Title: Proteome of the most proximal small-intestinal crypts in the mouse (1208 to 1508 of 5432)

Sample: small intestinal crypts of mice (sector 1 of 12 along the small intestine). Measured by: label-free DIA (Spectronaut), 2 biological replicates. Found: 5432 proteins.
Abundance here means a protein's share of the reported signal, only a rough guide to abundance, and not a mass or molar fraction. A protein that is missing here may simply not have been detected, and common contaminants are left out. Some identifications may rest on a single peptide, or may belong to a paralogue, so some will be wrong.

1208. Gmps (GMP synthase [glutamine-hydrolyzing]): 110 ppm
1209. Nap1l1 (Nucleosome assembly protein 1-like 1): 110 ppm
1210. Vkorc1 (Vitamin K epoxide reductase complex subunit 1): 110 ppm
1211. Xpnpep1 (Xaa-Pro aminopeptidase 1): 110 ppm
1212. Mpp1 (55 kDa erythrocyte membrane protein): 110 ppm
1213. Lpcat3 (Lysophospholipid acyltransferase 5): 110 ppm
1214. Faah (Fatty-acid amide hydrolase 1): 110 ppm
1215. Scfd1 (Sec1 family domain-containing protein 1): 110 ppm
1216. Acta2 (Actin, aortic smooth muscle): 110 ppm
1217. Mrpl38 (Large ribosomal subunit protein mL38): 110 ppm
1218. Alg5 (Dolichyl-phosphate beta-glucosyltransferase): 110 ppm
1219. Fam234a (Protein FAM234A): 110 ppm
1220. Apex1 (DNA repair nuclease/redox regulator APEX1): 110 ppm
1221. Selenoi (Ethanolaminephosphotransferase 1): 110 ppm
1222. H2ac20/Hist2h2aa1 (Histone H2A type 2-C): 110 ppm
1223. Gemin7 (Gem-associated protein 7): 110 ppm
1224. Abcd3 (ATP-binding cassette sub-family D member 3): 110 ppm
1225. Cyp2b19 (Cytochrome P450 2B19): 110 ppm
1226. Eif4e (Eukaryotic translation initiation factor 4E): 110 ppm
1227. Defa23 (Alpha-defensin 23): 110 ppm
1228. mt-Nd3 (NADH-ubiquinone oxidoreductase chain 3): 110 ppm
1229. Mecr (Enoyl-[acyl-carrier-protein] reductase, mitochondrial): 110 ppm
1230. Mars1 (Methionine--tRNA ligase, cytoplasmic): 110 ppm
1231. Mrps28 (Small ribosomal subunit protein bS1m): 110 ppm
1232. Gcat (2-amino-3-ketobutyrate coenzyme A ligase, mitochondrial): 110 ppm
1233. S100a10 (Protein S100-A10): 110 ppm
1234. Sgta (Small glutamine-rich tetratricopeptide repeat-containing protein alpha): 110 ppm
1235. Abce1 (ATP-binding cassette sub-family E member 1): 110 ppm
1236. G3bp2 (Ras GTPase-activating protein-binding protein 2): 110 ppm
1237. Mrps6 (Small ribosomal subunit protein bS6m): 110 ppm
1238. Ddi2 (Protein DDI1 homolog 2): 110 ppm
1239. Znf706 (Zinc finger protein 706): 110 ppm
1240. Psme3 (Proteasome activator complex subunit 3): 110 ppm
1241. Plin3 (Perilipin-3): 110 ppm
1242. Kras (GTPase KRas): 110 ppm
1243. Gstz1 (Maleylacetoacetate isomerase): 110 ppm
1244. Rbm25 (RNA-binding protein 25): 110 ppm
1245. Pmpca (Mitochondrial-processing peptidase subunit alpha): 110 ppm
1246. Plpbp (Pyridoxal phosphate homeostasis protein): 110 ppm
1247. Yes1 (Tyrosine-protein kinase Yes): 110 ppm
1248. Coro1a (Coronin-1A): 110 ppm
1249. Polr2e (DNA-directed RNA polymerases I, II, and III subunit RPABC1): 110 ppm
1250. Ndufa12 (NADH dehydrogenase [ubiquinone] 1 alpha subcomplex subunit 12): 110 ppm
1251. Psmb9 (Proteasome subunit beta type-9): 110 ppm
1252. Wbp11 (WW domain-binding protein 11): 110 ppm
1253. Vapb (Vesicle-associated membrane protein-associated protein B): 110 ppm
1254. Aldh6a1 (Methylmalonate-semialdehyde/malonate-semialdehyde dehydrogenase [acylating], mitochondrial): 110 ppm
1255. Eif1ax (Eukaryotic translation initiation factor 1A, X-chromosomal): 110 ppm
1256. Rdh7 (Retinol dehydrogenase 7): 110 ppm
1257. Uba2 (SUMO-activating enzyme subunit 2): 110 ppm
1258. Bcat2 (Branched-chain-amino-acid aminotransferase, mitochondrial): 110 ppm
1259. Dhfr (Dihydrofolate reductase): 110 ppm
1260. Gspt1 (Eukaryotic peptide chain release factor GTP-binding subunit ERF3A): 110 ppm
1261. Cldn15 (Claudin-15): 110 ppm
1262. Dars2 (Aspartate--tRNA ligase, mitochondrial): 110 ppm
1263. Defa26 (Alpha-defensin 26): 110 ppm
1264. Paxbp1 (PAX3- and PAX7-binding protein 1): 110 ppm
1265. Mmp7 (Matrilysin): 110 ppm
1266. Sh3bgrl3 (SH3 domain-binding glutamic acid-rich-like protein 3): 110 ppm
1267. Ap2a1 (AP-2 complex subunit alpha-1): 110 ppm
1268. Slc25a15 (Mitochondrial ornithine transporter 1): 110 ppm
1269. Safb2 (Scaffold attachment factor B2): 110 ppm
1270. Dgat1 (Diacylglycerol O-acyltransferase 1): 110 ppm
1271. Yars2 (Tyrosine--tRNA ligase, mitochondrial): 110 ppm
1272. P06330 (Ig heavy chain V region AC38 205.12): 110 ppm
1273. Gpt (Alanine aminotransferase 1): 110 ppm
1274. Ifitm2 (Interferon-induced transmembrane protein 2): 110 ppm
1275. Gadd45gip1 (Large ribosomal subunit protein mL64): 110 ppm
1276. Dctn2 (Dynactin subunit 2): 110 ppm
1277. Ptbp3 (Polypyrimidine tract-binding protein 3): 110 ppm
1278. Snx3 (Sorting nexin-3): 110 ppm
1279. Cdk1 (Cyclin-dependent kinase 1): 110 ppm
1280. Aldh1l1 (Cytosolic 10-formyltetrahydrofolate dehydrogenase): 110 ppm
1281. Ass1 (Argininosuccinate synthase): 110 ppm
1282. Snx9 (Sorting nexin-9): 110 ppm
1283. Ddt (D-dopachrome decarboxylase): 110 ppm
1284. Upf1 (Regulator of nonsense transcripts 1): 110 ppm
1285. Nap1l4 (Nucleosome assembly protein 1-like 4): 110 ppm
1286. Cltb (Clathrin light chain B): 110 ppm
1287. Dpm1 (Dolichol-phosphate mannosyltransferase subunit 1): 110 ppm
1288. F11r (Junctional adhesion molecule A): 100 ppm
1289. Rtn4 (Reticulon-4): 100 ppm
1290. Nup210 (Nuclear pore membrane glycoprotein 210): 100 ppm
1291. Mesd (LRP chaperone MESD): 100 ppm
1292. Lrrc47 (Leucine-rich repeat-containing protein 47): 100 ppm
1293. Son (Protein SON): 100 ppm
1294. Top2b (DNA topoisomerase 2-beta): 100 ppm
1295. Farsb (Phenylalanine--tRNA ligase beta subunit): 100 ppm
1296. Mtrex (Exosome RNA helicase MTR4): 100 ppm
1297. Mrpl15 (Large ribosomal subunit protein uL15m): 100 ppm
1298. Klk1 (Kallikrein-1): 100 ppm
1299. Fyco1 (FYVE and coiled-coil domain-containing protein 1): 100 ppm
1300. Arf1 (ADP-ribosylation factor 1): 100 ppm, seen in 1 of 2
1301. Napa (Alpha-soluble NSF attachment protein): 100 ppm
1302. Cbx5 (Chromobox protein homolog 5): 100 ppm
1303. Dhrs7b (Dehydrogenase/reductase SDR family member 7B): 100 ppm
1304. Bcas1 (Breast carcinoma-amplified sequence 1 homolog): 100 ppm
1305. Mrps22 (Small ribosomal subunit protein mS22): 100 ppm
1306. Ube2e3/Ube2e2 (Ubiquitin-conjugating enzyme E2 E3): 100 ppm
1307. Cgn (Cingulin): 100 ppm
1308. Cad (Multifunctional protein CAD): 100 ppm
1309. Pqbp1 (Polyglutamine-binding protein 1): 100 ppm
1310. Dnaja1 (DnaJ homolog subfamily A member 1): 100 ppm
1311. Inppl1 (Phosphatidylinositol 3,4,5-trisphosphate 5-phosphatase 2): 100 ppm
1312. Ddx19a (ATP-dependent RNA helicase DDX19A): 100 ppm
1313. Tapbp (Tapasin): 100 ppm
1314. Prpf6 (Pre-mRNA-processing factor 6): 100 ppm
1315. Sypl1 (Synaptophysin-like protein 1): 100 ppm
1316. Mrpl18 (Large ribosomal subunit protein uL18m): 100 ppm
1317. Phf5a (PHD finger-like domain-containing protein 5A): 100 ppm
1318. Srprb (Signal recognition particle receptor subunit beta): 100 ppm
1319. Ndufa5 (NADH dehydrogenase [ubiquinone] 1 alpha subcomplex subunit 5): 100 ppm
1320. Eps8l3 (Epidermal growth factor receptor kinase substrate 8-like protein 3): 100 ppm
1321. Thumpd1 (THUMP domain-containing protein 1): 100 ppm
1322. Eif3g (Eukaryotic translation initiation factor 3 subunit G): 100 ppm
1323. Mapk8 (Mitogen-activated protein kinase 8): 100 ppm
1324. Creld2 (Protein disulfide isomerase Creld2): 100 ppm
1325. Smarca4 (SWI/SNF-related matrix-associated actin-dependent regulator of chromatin subfamily A member 4): 100 ppm
1326. Sf3a3 (Splicing factor 3A subunit 3): 100 ppm
1327. Txn2 (Thioredoxin, mitochondrial): 100 ppm
1328. Cisd3 (CDGSH iron-sulfur domain-containing protein 3, mitochondrial): 100 ppm
1329. Eif4b (Eukaryotic translation initiation factor 4B): 100 ppm
1330. Mrpl23 (Large ribosomal subunit protein uL23m): 100 ppm
1331. Cyp4f14 (Leukotriene-B4 omega-hydroxylase 3): 100 ppm
1332. Hacd3 (Very-long-chain (3R)-3-hydroxyacyl-CoA dehydratase 3): 100 ppm
1333. Hexb (Beta-hexosaminidase subunit beta): 100 ppm
1334. Cyp51a1 (Lanosterol 14-alpha demethylase): 100 ppm
1335. Mrpl40 (Large ribosomal subunit protein mL40): 100 ppm
1336. Mtnd4 (NADH-ubiquinone oxidoreductase chain 4): 100 ppm
1337. Fbp1 (Fructose-1,6-bisphosphatase 1): 100 ppm
1338. Elob (Elongin-B): 100 ppm
1339. Ftl1 (Ferritin light chain 1): 100 ppm
1340. As3mt (Arsenite methyltransferase): 100 ppm
1341. Surf1 (Surfeit locus protein 1): 100 ppm
1342. Prxl2a (Peroxiredoxin-like 2A): 100 ppm
1343. Srsf5 (Serine/arginine-rich splicing factor 5): 100 ppm
1344. Pfkp (ATP-dependent 6-phosphofructokinase, platelet type): 100 ppm
1345. Uchl3 (Ubiquitin carboxyl-terminal hydrolase isozyme L3): 100 ppm
1346. Mrps18b (Small ribosomal subunit protein mS40): 100 ppm
1347. Abcf1 (ATP-binding cassette sub-family F member 1): 100 ppm
1348. Add3 (Gamma-adducin): 99 ppm
1349. Slc2a2 (Solute carrier family 2, facilitated glucose transporter member 2): 99 ppm
1350. Cisd2 (CDGSH iron-sulfur domain-containing protein 2): 99 ppm
1351. Rab5c (Ras-related protein Rab-5C): 99 ppm
1352. Mrps9 (Small ribosomal subunit protein uS9m): 99 ppm
1353. Mrpl24 (Large ribosomal subunit protein uL24m): 99 ppm
1354. Drg1 (Developmentally-regulated GTP-binding protein 1): 99 ppm
1355. Pak2 (Serine/threonine-protein kinase PAK 2): 99 ppm
1356. Rpa1 (Replication protein A 70 kDa DNA-binding subunit): 99 ppm
1357. Acsf3 (Malonate--CoA ligase ACSF3, mitochondrial): 99 ppm
1358. Aoc1 (Diamine oxidase [copper-containing]): 99 ppm
1359. Thoc1 (THO complex subunit 1): 99 ppm
1360. Pcnp (PEST proteolytic signal-containing nuclear protein): 99 ppm
1361. Hnrnph2 (Heterogeneous nuclear ribonucleoprotein H2): 99 ppm
1362. Chchd4 (Mitochondrial intermembrane space import and assembly protein 40): 99 ppm
1363. Nup98 (Nuclear pore complex protein Nup98-Nup96): 99 ppm
1364. Plekha6 (Pleckstrin homology domain-containing family A member 6): 98 ppm
1365. Baiap2l1 (BAR/IMD domain-containing adapter protein 2-like 1): 98 ppm
1366. Myo5b (Unconventional myosin-Vb): 98 ppm
1367. Pex26 (Peroxisome assembly protein 26): 98 ppm
1368. Sord (Sorbitol dehydrogenase): 98 ppm
1369. Rpl22l1 (Ribosomal protein eL22-like 1): 98 ppm
1370. Psmd12 (26S proteasome non-ATPase regulatory subunit 12): 98 ppm
1371. Septin7 (Septin-7): 98 ppm
1372. Sp1 (Transcription factor Sp1): 97 ppm
1373. Pdap1 (28 kDa heat- and acid-stable phosphoprotein): 97 ppm
1374. Cyp2d26 (Cytochrome P450 2D26): 97 ppm
1375. Atp6v1b2 (V-type proton ATPase subunit B, brain isoform): 97 ppm
1376. Bola2 (BolA-like protein 2): 97 ppm
1377. Emc1 (ER membrane protein complex subunit 1): 97 ppm
1378. Tmx2 (Thioredoxin-related transmembrane protein 2): 97 ppm
1379. Cd44 (CD44 antigen): 97 ppm
1380. Mrps21 (Small ribosomal subunit protein bS21m): 97 ppm
1381. Gdpd1 (Lysophospholipase D GDPD1): 97 ppm
1382. Slc25a1 (Tricarboxylate transport protein, mitochondrial): 97 ppm
1383. Eif3k (Eukaryotic translation initiation factor 3 subunit K): 97 ppm
1384. Prkar2a (cAMP-dependent protein kinase type II-alpha regulatory subunit): 97 ppm
1385. Clpp (ATP-dependent Clp protease proteolytic subunit, mitochondrial): 97 ppm
1386. Gss (Glutathione synthetase): 96 ppm
1387. Fip1l1 (Pre-mRNA 3'-end-processing factor FIP1): 96 ppm
1388. Clic1 (Chloride intracellular channel protein 1): 96 ppm
1389. Cdc37 (Hsp90 co-chaperone Cdc37): 96 ppm
1390. Pafah1b1 (Platelet-activating factor acetylhydrolase IB subunit beta): 96 ppm
1391. P18525 (Ig heavy chain V region 5-84): 96 ppm
1392. Rps6ka1 (Ribosomal protein S6 kinase alpha-1): 96 ppm
1393. Parp1 (Poly [ADP-ribose] polymerase 1): 96 ppm
1394. Myo7b (Unconventional myosin-VIIb): 96 ppm
1395. Cmc1 (COX assembly mitochondrial protein homolog): 95 ppm
1396. Ddx39a (ATP-dependent RNA helicase DDX39A): 95 ppm
1397. Myo6 (Unconventional myosin-VI): 95 ppm
1398. Lars1 (Leucine--tRNA ligase, cytoplasmic): 95 ppm
1399. Pdcd6ip (Programmed cell death 6-interacting protein): 95 ppm
1400. Habp2 (Factor VII-activating protease): 95 ppm
1401. Rab21 (Ras-related protein Rab-21): 95 ppm
1402. Nop10 (H/ACA ribonucleoprotein complex subunit 3): 95 ppm
1403. Apoa4 (Apolipoprotein A-IV): 95 ppm
1404. Smu1 (WD40 repeat-containing protein SMU1): 95 ppm
1405. Dnmt1 (DNA (cytosine-5)-methyltransferase 1): 95 ppm
1406. Bphl (Serine hydrolase BPHL): 95 ppm
1407. Galk1 (Galactokinase): 94 ppm
1408. Mavs (Mitochondrial antiviral-signaling protein): 94 ppm
1409. Adrm1 (Proteasomal ubiquitin receptor ADRM1): 94 ppm
1410. Mrps5 (Small ribosomal subunit protein uS5m): 94 ppm
1411. Pdcd5 (Programmed cell death protein 5): 94 ppm
1412. Amacr (Alpha-methylacyl-CoA racemase): 94 ppm
1413. Nadsyn1 (Glutamine-dependent NAD(+) synthetase): 94 ppm
1414. Tpm4 (Tropomyosin alpha-4 chain): 94 ppm
1415. Slc7a1 (High affinity cationic amino acid transporter 1): 94 ppm
1416. Paics (Bifunctional phosphoribosylaminoimidazole carboxylase/phosphoribosylaminoimidazole succinocarboxamide synthetase): 94 ppm
1417. Metap2 (Methionine aminopeptidase 2): 94 ppm
1418. Ankrd46 (Ankyrin repeat domain-containing protein 46): 94 ppm
1419. Ppie (Peptidyl-prolyl cis-trans isomerase E): 94 ppm
1420. Rer1 (Protein RER1): 94 ppm
1421. Psmd6 (26S proteasome non-ATPase regulatory subunit 6): 93 ppm
1422. Atp13a1 (Endoplasmic reticulum transmembrane helix translocase): 93 ppm
1423. Capn1 (Calpain-1 catalytic subunit): 93 ppm
1424. Mydgf (Myeloid-derived growth factor): 93 ppm
1425. Casp6 (Caspase-6): 93 ppm
1426. Ndufs8 (NADH dehydrogenase [ubiquinone] iron-sulfur protein 8, mitochondrial): 93 ppm
1427. Mrpl50 (Large ribosomal subunit protein mL50): 93 ppm
1428. Pc (Pyruvate carboxylase, mitochondrial): 93 ppm
1429. Grn (Progranulin): 93 ppm
1430. Nup35 (Nucleoporin NUP35): 92 ppm
1431. Mtnd5 (NADH-ubiquinone oxidoreductase chain 5): 92 ppm
1432. Dpp4 (Dipeptidyl peptidase 4): 92 ppm
1433. Snx1 (Sorting nexin-1): 92 ppm
1434. Flna (Filamin-A): 92 ppm
1435. Gcdh (Glutaryl-CoA dehydrogenase, mitochondrial): 92 ppm
1436. Bzw1 (eIF5-mimic protein 2): 92 ppm
1437. Hsd17b2 (Estradiol 17-beta-dehydrogenase 2): 92 ppm
1438. Pfkl (ATP-dependent 6-phosphofructokinase, liver type): 92 ppm
1439. Glg1 (Golgi apparatus protein 1): 92 ppm
1440. Tmco1 (Calcium load-activated calcium channel): 92 ppm
1441. Ranbp2 (E3 SUMO-protein ligase RanBP2): 91 ppm
1442. Eif3d (Eukaryotic translation initiation factor 3 subunit D): 91 ppm
1443. Tra2a (Transformer-2 protein homolog alpha): 91 ppm
1444. Plgrkt (Plasminogen receptor (KT)): 91 ppm
1445. Psmd2 (26S proteasome non-ATPase regulatory subunit 2): 91 ppm
1446. Tfam (Transcription factor A, mitochondrial): 91 ppm
1447. Cnpy3 (Protein canopy homolog 3): 90 ppm
1448. Mrpl39 (Large ribosomal subunit protein mL39): 90 ppm
1449. Psmb5 (Proteasome subunit beta type-5): 90 ppm
1450. Hras (GTPase HRas): 90 ppm
1451. Polr2c (DNA-directed RNA polymerase II subunit RPB3): 90 ppm
1452. Lpp (Lipoma-preferred partner homolog): 90 ppm
1453. Smc3 (Structural maintenance of chromosomes protein 3): 90 ppm
1454. Mrpl28 (Large ribosomal subunit protein bL28m): 90 ppm
1455. Tsfm (Elongation factor Ts, mitochondrial): 90 ppm
1456. Mrpl52 (Large ribosomal subunit protein mL52): 90 ppm
1457. Mrpl11 (Large ribosomal subunit protein uL11m): 90 ppm
1458. Lamp1 (Lysosome-associated membrane glycoprotein 1): 90 ppm
1459. Fis1 (Mitochondrial fission 1 protein): 90 ppm
1460. Bclaf1 (Bcl-2-associated transcription factor 1): 89 ppm
1461. Psmc4 (26S proteasome regulatory subunit 6B): 89 ppm
1462. Akr1b7 (Aldo-keto reductase family 1 member B7): 89 ppm
1463. Tm9sf4 (Transmembrane 9 superfamily member 4): 89 ppm
1464. Eif1b (Eukaryotic translation initiation factor 1b): 89 ppm
1465. Ufl1 (E3 UFM1-protein ligase 1): 89 ppm
1466. Anxa7 (Annexin A7): 89 ppm
1467. Prpsap2 (Phosphoribosyl pyrophosphate synthase-associated protein 2): 89 ppm
1468. Csnk1a1 (Casein kinase I isoform alpha): 89 ppm
1469. Sart1 (U4/U6.U5 tri-snRNP-associated protein 1): 89 ppm
1470. Dynlrb1 (Dynein light chain roadblock-type 1): 88 ppm
1471. Septin11 (Septin-11): 88 ppm
1472. Slc39a10 (Zinc transporter ZIP10): 88 ppm
1473. Slc25a20 (Mitochondrial carnitine/acylcarnitine carrier protein): 88 ppm
1474. Add1 (Alpha-adducin): 88 ppm
1475. Tamm41 (Phosphatidate cytidylyltransferase, mitochondrial): 88 ppm
1476. RTRAF (RNA transcription, translation and transport factor protein): 88 ppm
1477. Nudt5 (ADP-sugar pyrophosphatase): 88 ppm
1478. Rrm1 (Ribonucleoside-diphosphate reductase large subunit): 88 ppm
1479. Rsl1d1 (Ribosomal L1 domain-containing protein 1): 88 ppm
1480. Abhd11 (sn-1-specific diacylglycerol lipase ABHD11): 87 ppm
1481. Cbr3 (Carbonyl reductase [NADPH] 3): 87 ppm, seen in 1 of 2
1482. Ythdf3 (YTH domain-containing family protein 3): 87 ppm
1483. Mrps18a (Large ribosomal subunit protein mL66): 87 ppm
1484. Polr2a (DNA-directed RNA polymerase II subunit RPB1): 87 ppm
1485. Psmg1 (Proteasome assembly chaperone 1): 87 ppm
1486. Chga (Chromogranin-A): 87 ppm
1487. Lsm6 (U6 snRNA-associated Sm-like protein LSm6): 87 ppm
1488. Epha1 (Ephrin type-A receptor 1): 87 ppm
1489. Rida (2-iminobutanoate/2-iminopropanoate deaminase): 87 ppm
1490. Coq9 (Ubiquinone biosynthesis protein COQ9, mitochondrial): 87 ppm
1491. Timm10 (Mitochondrial import inner membrane translocase subunit Tim10): 86 ppm
1492. Arglu1 (Arginine and glutamate-rich protein 1): 86 ppm
1493. Ddx42 (ATP-dependent RNA helicase DDX42): 86 ppm
1494. Cpsf6 (Cleavage and polyadenylation specificity factor subunit 6): 86 ppm
1495. Cttn (Src substrate cortactin): 86 ppm
1496. Smc1a (Structural maintenance of chromosomes protein 1A): 86 ppm
1497. Rab1b (Ras-related protein Rab-1B): 86 ppm
1498. Slc34a2 (Sodium-dependent phosphate transport protein 2B): 86 ppm, seen in 1 of 2
1499. Hmgcl (Hydroxymethylglutaryl-CoA lyase, mitochondrial): 86 ppm
1500. Mrps17 (Small ribosomal subunit protein uS17m): 86 ppm
1501. Gpx4 (Phospholipid hydroperoxide glutathione peroxidase GPX4): 86 ppm
1502. Sae1 (SUMO-activating enzyme subunit 1): 86 ppm
1503. Cmas (N-acylneuraminate cytidylyltransferase): 86 ppm
1504. Rcn2 (Reticulocalbin-2): 86 ppm
1505. Fads1 (Acyl-CoA (8-3)-desaturase): 85 ppm
1506. Dazap1 (DAZ-associated protein 1): 85 ppm
1507. Nup62 (Nuclear pore glycoprotein p62): 85 ppm
1508. Mrps30 (Large ribosomal subunit protein mL65): 85 ppm